Title: Nitrogen regulatory protein P-II (glnB), Methanococcus maripaludis [Q6M151]

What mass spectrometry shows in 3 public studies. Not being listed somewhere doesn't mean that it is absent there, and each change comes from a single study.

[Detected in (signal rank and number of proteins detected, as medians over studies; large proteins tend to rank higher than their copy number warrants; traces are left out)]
• cultured cells (Methanococcus maripaludis with Desulfovibrio vulgaris) [#170 of 3000 (1 study)]
• cultured cells [#170 of 730 (3 studies, 100 to 210)]

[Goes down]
• syntrophic coculture of Methanococcus maripaludis and Desulfovibrio vulgaris; HR2 coculture sample 300 vs ancestral coculture: 3.8x (n=5)